Proteins co-purifying with HA-tagged FtsZ2 from Haloferax volcanii

FtsZ2 is one of two tubulin-like FtsZ homologues that form the midcell division ring in Haloferax volcanii. HA-tagged FtsZ2 was expressed in a strain lacking chromosomal ftsZ2 and captured with anti-HA beads. These pull-downs were compared with anti-HA pull-downs from wild-type H26 cells carrying an empty HA vector.

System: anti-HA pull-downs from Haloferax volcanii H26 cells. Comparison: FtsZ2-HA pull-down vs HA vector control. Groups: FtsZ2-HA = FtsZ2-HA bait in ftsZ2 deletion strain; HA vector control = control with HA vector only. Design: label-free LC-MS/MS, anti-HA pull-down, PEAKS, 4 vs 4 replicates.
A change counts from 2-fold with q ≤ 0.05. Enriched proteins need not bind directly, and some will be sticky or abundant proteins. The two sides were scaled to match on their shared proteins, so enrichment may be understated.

Of 323 proteins compared, 1 was enriched.

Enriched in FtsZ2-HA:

| Symbol | Protein | Fold change | Same direction in | q |
| --- | --- | --- | --- | --- |
| ftsZ2 | Cell division protein FtsZ 2 | 4700× | 4/4 | 0.0001 |

FtsZ2, the bait, dominates the enrichment. Partners that bind FtsZ2 transiently or at low stoichiometry, such as membrane anchors, may be missed by this approach.